## Equus caballus PPP1R11, Isoform of A0A9L0TKD4, E3 ubiquitin-protein ligase PPP1R11

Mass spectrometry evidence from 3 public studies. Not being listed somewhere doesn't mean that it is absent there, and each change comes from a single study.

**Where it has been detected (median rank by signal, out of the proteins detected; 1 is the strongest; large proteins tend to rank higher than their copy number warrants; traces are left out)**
• right atrium | #1600 of 3000 (1 study)
• left ventricle | #1600 of 2700 (1 study)
• left atrium | #1700 of 2800 (2 studies, 1500 to 1800)
• myofibroblasts | #2100 of 3200 (1 study)